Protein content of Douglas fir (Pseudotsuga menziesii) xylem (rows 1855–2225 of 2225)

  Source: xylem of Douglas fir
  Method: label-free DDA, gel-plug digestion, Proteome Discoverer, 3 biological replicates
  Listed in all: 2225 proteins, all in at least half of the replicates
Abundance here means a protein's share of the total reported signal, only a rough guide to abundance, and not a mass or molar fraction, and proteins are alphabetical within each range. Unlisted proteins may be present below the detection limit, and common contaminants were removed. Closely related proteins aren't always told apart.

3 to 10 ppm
id,protein_name
CAS1_BOVIN,
PSME_00000032-RA,probable GPI-anchored adhesin-like protein PGA55 isoform X2
PSME_00000034-RA,Plasma membrane
PSME_00000104-RA,glutamate decarboxylase 1
PSME_00000113-RA,pyridoxal biosynthesis protein PDX2
PSME_00000130-RA,"indole-3-glycerol phosphate synthase, chloroplastic-like"
PSME_00000450-RA,probable nucleolar protein 5-2
PSME_00000494-RA,probable aminotransferase TAT2 isoform X2
PSME_00000497-RA,"peptidyl-prolyl cis-trans isomerase CYP38, chloroplastic"
PSME_00000529-RA,putative transcription elongation factor SPT5 homolog 1
PSME_00000600-RA,COP9 signalosome complex subunit 6a
PSME_00000673-RA,beta-galactosidase 8
PSME_00000840-RA,"threonine dehydratase biosynthetic, chloroplastic"
PSME_00000872-RA,mitochondrial fission 1 protein A
PSME_00000982-RA,UPF0587 protein C1orf123
PSME_00001044-RA,topless-related protein 1 isoform X1
PSME_00001062-RA,"aspartate carbamoyltransferase, chloroplastic"
PSME_00001081-RA,"porphobilinogen deaminase, chloroplastic-like isoform X3"
PSME_00001472-RA,Uncharacterized protein isoform 1
PSME_00001556-RA,not_annotated
PSME_00001722-RA,probable rhamnogalacturonate lyase B
PSME_00002123-RA,DNA damage-binding protein 1
PSME_00002208-RA,lipoxygenase isoform X1
PSME_00002287-RA,glucose-1-phosphate adenylyltransferase large subunit 1
PSME_00002291-RA,60S ribosomal protein L27a-3
PSME_00002297-RA,enolase 1-like
PSME_00002298-RA,GDSL esterase/lipase CPRD49
PSME_00002451-RA,RNA polymerase II degradation factor 1-like isoform X3
PSME_00002578-RA,protein transport protein Sec24-like At3g07100
PSME_00002594-RA,"3-methyl-2-oxobutanoate hydroxymethyltransferase 1, mitochondrial-like"
PSME_00002654-RA,probable inositol oxygenase
PSME_00002674-RA,short-chain dehydrogenase reductase 2a-like
PSME_00002710-RA,aldehyde dehydrogenase family 2 member C4 isoform X1
PSME_00002804-RA,P-loop containing nucleoside triphosphate hydrolases superfamily protein isoform 2
PSME_00002845-RA,protein SRG1
PSME_00003039-RA,probable aquaporin PIP2-2
PSME_00003063-RA,transcription elongation factor SPT6
PSME_00003124-RA,UDP-glucose:glycoprotein glucosyltransferase
PSME_00003132-RA,stem-specific protein TSJT1
PSME_00003498-RA,protein MEMO1 homolog
PSME_00003541-RA,lipase-like PAD4
PSME_00003586-RA,"probable phosphoribosylformylglycinamidine synthase, chloroplastic/mitochondrial"
PSME_00003705-RA,flowering time control protein FCA isoform X2
PSME_00003734-RA,aldo-keto reductase family 4 member C9
PSME_00003765-RA,U-box domain-containing protein 4
PSME_00003809-RA,Maf protein-like protein
PSME_00003906-RA,"D-glycerate 3-kinase, chloroplastic"
PSME_00003915-RA,ENOYL-ACP REDUCTASE 1 family protein
PSME_00004217-RA,"mannosyl-oligosaccharide 1,2-alpha-mannosidase MNS3 isoform X2"
PSME_00004334-RA,dentin sialophosphoprotein-like isoform X4
PSME_00004525-RA,LOW QUALITY PROTEIN: protein FAM184A
PSME_00004761-RA,salicylate carboxymethyltransferase
PSME_00004899-RA,arsenite efflux protein-like protein
PSME_00004980-RA,stem-specific protein TSJT1-like
PSME_00005124-RA,hexokinase-2-like
PSME_00005166-RA,laccase-12
PSME_00005399-RA,glutamine--tRNA ligase
PSME_00005427-RA,probable glycerophosphoryl diester phosphodiesterase 2
PSME_00005832-RA,NADP-dependent malic enzyme isoform X1
PSME_00005898-RA,probable prolyl 4-hydroxylase 6
PSME_00006022-RA,"uncharacterized methyltransferase At2g41040, chloroplastic"
PSME_00006155-RA,probable Xaa-Pro aminopeptidase P
PSME_00006654-RA,"3-ketoacyl-CoA thiolase 2, peroxisomal"
PSME_00006668-RA,nuclear pore complex protein NUP155
PSME_00006759-RA,short-chain dehydrogenase reductase 2a
PSME_00006762-RA,short-chain dehydrogenase reductase 2a-like
PSME_00006764-RA,short-chain dehydrogenase reductase 2a-like
PSME_00006772-RA,"ATP synthase delta chain, chloroplastic"
PSME_00007228-RA,pumilio homolog 2-like
PSME_00007239-RA,"ubiquitin-conjugating enzyme 25, E2-like protein"
PSME_00007300-RA,"transketolase, chloroplastic-like"
PSME_00007472-RA,polygalacturonase QRT3 isoform X1
PSME_00007511-RA,GDSL esterase/lipase At4g01130-like
PSME_00007730-RA,protein atypical group
PSME_00007812-RA,eukaryotic translation initiation factor 3 subunit C
PSME_00008217-RA,50S ribosomal protein L21
PSME_00008229-RA,chaperone protein dnaJ 15-like isoform X2
PSME_00008384-RA,eukaryotic translation initiation factor 3 subunit M
PSME_00008578-RA,aldose reductase
PSME_00008600-RA,glucosidase 2 subunit beta isoform X1
PSME_00008870-RA,"allene oxide synthase, chloroplastic-like"
PSME_00008955-RA,indole-3-acetate O-methyltransferase 1-like
PSME_00009107-RA,dynamin-related protein 3A
PSME_00009134-RA,Ku80 family protein
PSME_00009929-RA,protein pleiotropic regulatory locus 1
PSME_00010325-RA,probable 3-hydroxyacyl-CoA dehydrogenase F54C8.1
PSME_00010402-RA,serine carboxypeptidase-like 42
PSME_00010813-RA,patellin-3-like isoform X1
PSME_00010837-RA,vesicle-associated membrane protein 711
PSME_00010871-RA,"2,3-bisphosphoglycerate-independent phosphoglycerate mutase, putative"
PSME_00010984-RA,enhancer of mRNA-decapping protein 4
PSME_00011074-RA,pleckstrin homology domain-containing family A member 8-like
PSME_00011419-RA,14-3-3-like protein GF14 iota
PSME_00011762-RA,cation diffusion facilitator family transporter
PSME_00011848-RA,probable low-specificity L-threonine aldolase 1 isoform X1
PSME_00011959-RA,ER membrane protein complex subunit 4
PSME_00012239-RA,protein ECERIFERUM 26-like
PSME_00012283-RA,O-acyltransferase WSD1-like isoform X2
PSME_00012870-RA,Coatomer subunit beta-1
PSME_00012895-RA,purple acid phosphatase 15
PSME_00013306-RA,"translation initiation factor IF-2, chloroplastic isoform X1"
PSME_00013308-RA,BAG family molecular chaperone regulator 1
PSME_00013351-RA,"chaperonin 60 subunit beta 2, chloroplastic isoform X2"
PSME_00013554-RA,4-alpha-glucanotransferase DPE2 isoform X2
PSME_00013812-RA,DNA-directed RNA polymerase V subunit 1-like
PSME_00013895-RA,"translation factor GUF1 homolog, mitochondrial"
PSME_00013998-RA,protein transport protein Sec24-like At4g32640 isoform X2
PSME_00014087-RA,photosystem II 47 kDa protein (chloroplast)
PSME_00014221-RA,"lactoylglutathione lyase, putative"
PSME_00014255-RA,GDSL esterase/lipase At4g01130 isoform X1
PSME_00014377-RA,"glutathione-s-transferase theta, gst, putative"
PSME_00014932-RA,caffeoylshikimate esterase
PSME_00014971-RA,probable voltage-gated potassium channel subunit beta
PSME_00015016-RA,nuclear valosin-containing protein-like isoform X1
PSME_00015051-RA,uncharacterized membrane protein At1g16860-like
PSME_00015253-RA,26S proteasome non-ATPase regulatory subunit 13 homolog B
PSME_00015277-RA,L-arabinokinase
PSME_00015374-RA,DNA mismatch repair protein MSH7 isoform X1
PSME_00016293-RA,deSI-like protein At4g17486
PSME_00017025-RA,Non-specific phospholipase C6
PSME_00017062-RA,
PSME_00017263-RA,asparagine synthetase
PSME_00017523-RA,xyloglucan endotransglucosylase/hydrolase protein 9-like
PSME_00017758-RA,Plastid developmental protein DAG
PSME_00017836-RA,"Expansin A1, ALPHA 1.2,EXPA1"
PSME_00017953-RA,probable linoleate 9S-lipoxygenase 5 isoform X1
PSME_00017996-RA,CUGBP Elav-like family member 5
PSME_00018088-RA,general transcription factor IIF subunit 2-like
PSME_00018130-RA,zinc finger protein 622 isoform X1
PSME_00018174-RA,not_annotated
PSME_00018254-RA,"oleoyl-acyl carrier protein thioesterase, chloroplastic"
PSME_00018648-RA,thioredoxin reductase NTRB-like
PSME_00018733-RA,"carotenoid 9,10(9',10')-cleavage dioxygenase"
PSME_00018749-RA,LOW QUALITY PROTEIN: GMP synthase
PSME_00018920-RA,"2-oxoglutarate dehydrogenase, mitochondrial-like"
PSME_00019120-RA,BSD domain containing protein
PSME_00019172-RA,COBW domain-containing protein 1-like
PSME_00019484-RA,putative eukaryotic translation initiation factor 5-2
PSME_00019788-RA,expansin-B16-like
PSME_00019846-RA,endoribonuclease Dicer homolog 2a-like isoform X5
PSME_00020014-RA,vacuolar protein sorting-associated protein 20 homolog 2-like
PSME_00020082-RA,protein MTL1-like
PSME_00020472-RA,O-fucosyltransferase family protein
PSME_00020687-RA,Periplasmic beta-glucosidase
PSME_00020701-RA,60S ribosomal protein L14-1
PSME_00020763-RA,novel plant SNARE 11
PSME_00020790-RA,"ATP-dependent Clp protease proteolytic subunit-related protein 3, chloroplastic"
PSME_00020871-RA,dnaJ homolog subfamily C member 2
PSME_00020959-RA,nucleolar protein 16
PSME_00021084-RA,cysteine proteinase RD21a-like
PSME_00021154-RA,E3 ubiquitin-protein ligase KEG-like isoform X2
PSME_00022123-RA,pectinesterase 31
PSME_00022277-RA,2-oxoglutarate (2OG) and Fe(II)-dependent oxygenase superfamily protei
PSME_00022329-RA,omega-hydroxypalmitate O-feruloyl transferase
PSME_00022495-RA,heterogeneous nuclear ribonucleoprotein 1-like isoform X1
PSME_00022497-RA,CBS domain-containing protein CBSCBSPB3
PSME_00022541-RA,apoptotic chromatin condensation inducer in the nucleus isoform X1
PSME_00022759-RA,quinone oxidoreductase-like protein 2 homolog
PSME_00022950-RA,Uncharacterized protein isoform 1
PSME_00023010-RA,nuclear pore membrane glycoprotein 210
PSME_00023262-RA,V-type proton ATPase subunit E
PSME_00023415-RA,heterogeneous nuclear ribonucleoprotein 1
PSME_00023615-RA,gamma tubulin
PSME_00023785-RA,"peptidyl-prolyl cis-trans isomerase CYP26-2, chloroplastic"
PSME_00023872-RA,sucrose synthase 2
PSME_00024118-RA,Rubredoxin family protein
PSME_00024124-RA,7-deoxyloganetin glucosyltransferase-like
PSME_00024161-RA,adenosine kinase 2
PSME_00024827-RA,stress-related protein-like
PSME_00024955-RA,BURP domain protein precursor
PSME_00025038-RA,abietadienol/abietadienal oxidase-like
PSME_00025102-RA,S-adenosylmethionine synthase 1
PSME_00025338-RA,"threonine dehydratase biosynthetic, chloroplastic"
PSME_00025477-RA,"L-galactono-1,4-lactone dehydrogenase, mitochondrial"
PSME_00025526-RA,alcohol dehydrogenase-like 4
PSME_00025735-RA,"50S ribosomal protein L11, chloroplastic isoform X2"
PSME_00025818-RA,CTP synthase-like isoform X1
PSME_00025842-RA,"internal alternative NAD(P)H-ubiquinone oxidoreductase A1, mitochondrial-like"
PSME_00025892-RA,far upstream element-binding protein 1-like
PSME_00026527-RA,katanin p60 ATPase-containing subunit A1
PSME_00026747-RA,Sucrose phosphate synthase 3F isoform 5
PSME_00026768-RA,prolyl endopeptidase-like
PSME_00026856-RA,prostaglandin E synthase 2
PSME_00027180-RA,peptidyl-prolyl cis-trans isomerase FKBP53
PSME_00027723-RA,aldehyde dehydrogenase family 3 member H1-like isoform X2
PSME_00028086-RA,RNA-binding protein 39
PSME_00028297-RA,vacuolar protein sorting-associated protein 26B
PSME_00028437-RA,phytochrome-associated serine/threonine-protein phosphatase
PSME_00028525-RA,"bifunctional protein FolD 4, chloroplastic isoform X1"
PSME_00028627-RA,probable xyloglucan endotransglucosylase/hydrolase protein B
PSME_00028919-RA,probable signal peptidase complex subunit 2
PSME_00029205-RA,"formyltetrahydrofolate deformylase 1, mitochondrial isoform X1"
PSME_00029523-RA,tyrosyl-DNA phosphodiesterase 2-like isoformX1
PSME_00029685-RA,endoplasmic oxidoreductin-2-like isoform X1
PSME_00030167-RA,momilactone A synthase-like
PSME_00030323-RA,protein notum homolog isoform X1
PSME_00030564-RA,probable cytosolic oligopeptidase A
PSME_00030854-RA,"(-)-camphene/tricyclene synthase, chloroplastic-like isoform X2"
PSME_00030911-RA,Nuclear transport factor 2 (NTF2) family protein
PSME_00030926-RA,"uncharacterized oxidoreductase At1g06690, chloroplastic"
PSME_00030979-RA,"RNA-binding protein CP29B, chloroplastic"
PSME_00031065-RA,UDP-glycosyltransferase 74F1-like
PSME_00031100-RA,cyclic phosphodiesterase
PSME_00031238-RA,alkaline/neutral invertase CINV2
PSME_00031543-RA,40S ribosomal protein S2-2-like
PSME_00031612-RA,uninformative
PSME_00032204-RA,"serine hydroxymethyltransferase 3, chloroplastic-like"
PSME_00032882-RA,bifunctional riboflavin kinase/FMN phosphatase
PSME_00033017-RA,low-temperature-induced cysteine proteinase-like
PSME_00033191-RA,"acetyl-coenzyme A carboxylase carboxyl transferase subunit alpha, chloroplastic"
PSME_00033380-RA,peroxidase 4-like
PSME_00033902-RA,short-chain dehydrogenase reductase 2a
PSME_00033974-RA,probable UDP-arabinose 4-epimerase 2 isoform X1
PSME_00034134-RA,replication factor C subunit 2 isoform X2
PSME_00034360-RA,histone H2A
PSME_00034384-RA,Isocitrate/isopropylmalate dehydrogenase family protein isoform 1
PSME_00034609-RA,Uncharacterized protein TCM_038232
PSME_00034882-RA,omega-hydroxypalmitate O-feruloyl transferase-like
PSME_00034982-RA,probable protein kinase At2g41970
PSME_00035160-RA,4-coumarate--CoA ligase-like 7
PSME_00035192-RA,GPN-loop GTPase 1 homolog isoform X2
PSME_00035217-RA,cell division cycle protein 48 homolog
PSME_00035266-RA,7-deoxyloganetin glucosyltransferase
PSME_00035382-RA,"ATP-dependent zinc metalloprotease FTSH 5, mitochondrial"
PSME_00035423-RA,GDSL esterase/lipase At2g23540
PSME_00035587-RA,LOW QUALITY PROTEIN: nudix hydrolase 3
PSME_00035623-RA,vacuolar protein sorting-associated protein 27 isoform X1
PSME_00035817-RA,ras GTPase-activating protein-binding protein 1
PSME_00036015-RA,"tyrosine--tRNA ligase, cytoplasmic isoform X2"
PSME_00036140-RA,"pheophorbide a oxygenase, chloroplastic"
PSME_00036239-RA,high mobility group B protein 1-like
PSME_00036372-RA,Senescence/dehydration-associated protein-like protein
PSME_00036545-RA,rho GDP-dissociation inhibitor 1-like
PSME_00036672-RA,putative amidase C869.01-like isoform X3
PSME_00036722-RA,probable linoleate 9S-lipoxygenase 5
PSME_00036875-RA,AP-1 complex subunit gamma-2
PSME_00037608-RA,small glutamine-rich tetratricopeptide repeat-containing protein-like
PSME_00038197-RA,gamma-D-glutamyl-meso-diaminopimelate peptidase
PSME_00038260-RA,probable linoleate 9S-lipoxygenase 5-like isoform X2
PSME_00038375-RA,receptor-like protein kinase THESEUS 1
PSME_00038464-RA,ER membrane protein complex subunit 8/9 homolog
PSME_00038868-RA,beta-ureidopropionase
PSME_00038982-RA,pyrophosphate-energized vacuolar membrane proton pump-like
PSME_00039135-RA,alpha-soluble NSF attachment protein-like
PSME_00039273-RA,glutathione S-transferase F10-like
PSME_00039344-RA,UDP-glycosyltransferase 85A2-like
PSME_00039738-RA,cytochrome P450 CYP736A12-like
PSME_00040213-RA,peroxisomal membrane protein 11D-like
PSME_00040287-RA,26S proteasome non-ATPase regulatory subunit 1 homolog A-like
PSME_00040484-RA,nucleolar protein 56-like
PSME_00040596-RA,protein LIGHT-DEPENDENT SHORT HYPOCOTYLS 4
PSME_00040602-RA,short-chain dehydrogenase reductase 2a-like isoform 1
PSME_00041528-RA,"zeaxanthin epoxidase, chloroplastic isoform X3"
PSME_00041914-RA,"glycine--tRNA ligase 1, mitochondrial-like"
PSME_00042093-RA,short-chain dehydrogenase reductase 2a-like
PSME_00042198-RA,protein BOBBER 1
PSME_00042490-RA,Mechanosensitive ion channel protein isoform 3
PSME_00042511-RA,Thioredoxin
PSME_00042707-RA,gibberellic acid methyltransferase 2
PSME_00042852-RA,thymidylate kinase isoform X2
PSME_00043045-RA,12-oxophytodienoate reductase 2-like isoform X1
PSME_00043118-RA,not_annotated
PSME_00043197-RA,ras-related protein RABA5c-like
PSME_00043263-RA,protein PMR5
PSME_00043607-RA,"beta-amylase 1, chloroplastic-like"
PSME_00043689-RA,putative germin-like protein 2-1
PSME_00043806-RA,"GDP-mannose 3,5-epimerase 2"
PSME_00044559-RA,Quinone reductase family protein
PSME_00044729-RA,"persulfide dioxygenase ETHE1 homolog, mitochondrial isoform X3"
PSME_00044892-RA,splicing factor 3B subunit 3
PSME_00045455-RA,not_annotated
PSME_00045546-RA,"fad oxidoreductase, putative"
PSME_00045631-RA,NAD(P)-binding Rossmann-fold superfamily protein
PSME_00045999-RA,epoxide hydrolase 4-like isoform X2
PSME_00046222-RA,DEAD-box ATP-dependent RNA helicase 24-like
PSME_00046368-RA,acid phosphatase 1
PSME_00046769-RA,urease
PSME_00047615-RA,phosphopantothenate--cysteine ligase 2
PSME_00048388-RA,subtilisin-like protease
PSME_00048393-RA,"tRNA pseudouridine synthase A, mitochondrial-like"
PSME_00048528-RA,probable inactive purple acid phosphatase 29-like isoform X1
PSME_00049132-RA,Chloroplastic lipocalin
PSME_00049299-RA,probable peroxidase 61
PSME_00049328-RA,peroxidase 4-like
PSME_00049459-RA,probable transcription factor PosF21
PSME_00049805-RA,
PSME_00050167-RA,cytochrome B5 isoform D
PSME_00050230-RA,Uncharacterized oxidoreductase
PSME_00051235-RA,"2-methyl-6-phytyl-1,4-hydroquinone methyltransferase, chloroplastic-like"
PSME_00051512-RA,coatomer subunit alpha-1
PSME_00051561-RA,trehalose phosphate synthase
PSME_00052028-RA,phospholipase D alpha 1
PSME_00052565-RA,dehydrin Rab18-like
PSME_00053340-RA,"alpha,alpha-trehalose-phosphate synthase"
PSME_00053923-RA,"lipoamide acyltransferase component of branched-chain alpha-keto acid dehydrogenase complex, mitochondrial isoform X2"
PSME_00054975-RA,"arogenate dehydratase 3, chloroplastic"
PSME_00055559-RA,"3-oxo-Delta(4,5)-steroid 5-beta-reductase"
PSME_00056090-RA,uncharacterized TPR repeat-containing protein At1g05150-like isoform X1
PSME_00056370-RA,esterase/lipase/thioesterase family protein
PSME_00056615-RA,"arogenate dehydratase/prephenate dehydratase 6, chloroplastic-like"

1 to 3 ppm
id,name
PSME_00000181-RA,26S proteasome AAA-ATPase subunit family protein
PSME_00000424-RA,WD repeat-containing protein 43-like
PSME_00000833-RA,villin-4
PSME_00000925-RA,L-ascorbate oxidase homolog isoform X1
PSME_00001319-RA,Raffinose synthase family protein isoform 3
PSME_00002125-RA,187-kDa microtubule-associated protein AIR9 isoform X1
PSME_00002211-RA,cyanogenic beta-glucosidase-like isoform X1
PSME_00003125-RA,UDP-glucose:glycoprotein glucosyltransferase
PSME_00003364-RA,enhancer of mRNA-decapping protein 4
PSME_00003890-RA,PUTATIVE TYPE 1 MEMBRANE family protein
PSME_00004199-RA,calcium-dependent protein kinase 1-like
PSME_00004639-RA,glycoside hydrolase family 18 protein
PSME_00004672-RA,brefeldin A-inhibited guanine nucleotide-exchange protein 5 isoform X2
PSME_00005462-RA,leucine-rich repeat extensin-like protein 5
PSME_00007380-RA,"probable adenylate kinase 1, chloroplastic"
PSME_00007605-RA,
PSME_00008845-RA,elongation factor 1-gamma 2-like
PSME_00009195-RA,farnesylcysteine lyase
PSME_00010397-RA,peptidyl-prolyl cis-trans isomerase FKBP20-1
PSME_00010799-RA,phosducin-like protein 3 isoform X1
PSME_00011005-RA,importin beta-like SAD2
PSME_00011670-RA,putative clathrin assembly protein At5g35200
PSME_00012234-RA,vesicle-associated protein 4-1
PSME_00012888-RA,COP9 signalosome complex subunit 1
PSME_00015524-RA,RNA-binding family protein
PSME_00015638-RA,vacuolar protein sorting-associated protein 4B-like
PSME_00015903-RA,eukaryotic translation initiation factor 4G
PSME_00016578-RA,bilirubin oxidase-like
PSME_00017209-RA,cyclin-dependent kinases regulatory subunit 1
PSME_00019862-RA,vesicle-associated protein 4-1
PSME_00020650-RA,probable galactinol--sucrose galactosyltransferase 2 isoform X1
PSME_00020679-RA,"glutamate--tRNA ligase, cytoplasmic"
PSME_00023645-RA,SUMO-activating enzyme subunit 2
PSME_00025131-RA,uncharacterized acetyltransferase At3g50280-like
PSME_00025895-RA,probable LRR receptor-like serine/threonine-protein kinase At5g59680
PSME_00026848-RA,zinc finger CCCH domain-containing protein 55 isoform X2
PSME_00026913-RA,"Cultured cell, putative isoform 1"
PSME_00029376-RA,"lipoxygenase 6, chloroplastic"
PSME_00029411-RA,subtilisin-like protease SBT3.5
PSME_00029548-RA,isoamylase-type starch debranching enzyme
PSME_00030482-RA,"probable glutamyl endopeptidase, chloroplastic isoform X3"
PSME_00030829-RA,indole-3-acetic acid-amido synthetase GH3.6
PSME_00032993-RA,serine carboxypeptidase 24-like isoform X1
PSME_00034908-RA,probable methyltransferase PMT26
PSME_00035247-RA,mannose-6-phosphate isomerase 1-like
PSME_00035744-RA,"Fe superoxide dismutase 2 isoform 2, partial"
PSME_00035961-RA,serine/arginine-rich splicing factor RS41 isoform X2
PSME_00036347-RA,dnaJ homolog subfamily B member 13-like
PSME_00036706-RA,DEAD-box ATP-dependent RNA helicase 37-like
PSME_00037176-RA,peroxidase 12-like
PSME_00044236-RA,11-beta-hydroxysteroid dehydrogenase-like 5
PSME_00044683-RA,ran-binding protein 10-like isoform X2
PSME_00045246-RA,glycogen phosphorylase 1
PSME_00045632-RA,Multimeric translocon complex in the outer envelope membrane 132
PSME_00047572-RA,caleosin isoform X1
PSME_00047769-RA,glyoxylate/succinic semialdehyde reductase 1
PSME_00047961-RA,cationic peroxidase 1-like
PSME_00049467-RA,non-specific phospholipase C1
PSME_00051129-RA,ubiquitin carboxyl-terminal hydrolase isozyme L5-like
PSME_00053053-RA,(RS)-norcoclaurine 6-O-methyltransferase
PSME_00053481-RA,major allergen Pru ar 1
PSME_00054702-RA,benzyl alcohol O-benzoyltransferase-like
PSME_00055258-RA,"kinesin light chain, putative"
PSME_00055484-RA,cytochrome P450 76C1

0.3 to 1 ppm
id,protein_name
PSME_00004321-RA,probable phenylalanine--tRNA ligase beta subunit
PSME_00009173-RA,"protein TIC110, chloroplastic-like"
PSME_00010658-RA,importin subunit beta-1
PSME_00014836-RA,UDP-glycosyltransferase 86A1-like
PSME_00017206-RA,DNA-directed RNA polymerase V subunit 7 isoform X1
PSME_00026983-RA,vacuolar-sorting receptor 1-like

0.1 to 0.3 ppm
gene_or_accession,protein
PSME_00040254-RA,1-aminocyclopropane-1-carboxylate oxidase